Oryza sativa UAM3 UDP-arabinopyranose mutase 3

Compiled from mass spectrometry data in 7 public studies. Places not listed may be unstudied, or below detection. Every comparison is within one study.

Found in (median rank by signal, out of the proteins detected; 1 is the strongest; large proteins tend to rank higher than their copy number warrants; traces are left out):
  anther — no. 60 of 1700 (1 study)
  shoot — no. 330 of 4300 (1 study)
  shoot (Oryza sativa with Rhizoctonia solani) — no. 350 of 4300 (1 study)
  leaf — no. 1200 of 6800 (4 studies, 520 to 2300)
  seedling — no. 1400 of 4200 (1 study)
  seed — no. 3000 of 6000 (1 study)

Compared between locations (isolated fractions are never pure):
  seed vs leaf — Oryza sativa — 3.9-fold lower (n=3)